## Homo sapiens LMNTD1 – Lamin tail domain-containing protein 1

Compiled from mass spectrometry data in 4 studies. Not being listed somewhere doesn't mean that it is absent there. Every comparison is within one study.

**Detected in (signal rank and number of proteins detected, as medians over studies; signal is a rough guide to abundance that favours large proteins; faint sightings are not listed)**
* sperm [no. 3800 of 6800 (2 studies, 3300 to 4400)]
* iPSC-derived cardiomyocytes [no. 4100 of 6000 (1 study)]

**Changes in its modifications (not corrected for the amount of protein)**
* S85 phosphorylation (Q8N9Z9): copanlisib (24 h) vs vehicle control (24 h), in human pancreatic ductal adenocarcinoma cells: 1.9-fold higher (n=3)